# isoleucyl-tRNA synthetase family protein (TGGT1_207640) in Toxoplasma gondii

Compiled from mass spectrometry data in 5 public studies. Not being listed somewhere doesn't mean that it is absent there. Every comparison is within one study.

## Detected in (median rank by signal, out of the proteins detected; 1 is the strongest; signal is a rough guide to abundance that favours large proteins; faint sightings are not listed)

- tachyzoites — rank 270 of 4400 (3 studies, 210 to 300)
- cultured cells — rank 340 of 2600 (1 study)

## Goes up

- cultured human cells; Toxoplasma gondii infection vs uninfected: quantified only in infected (n=6)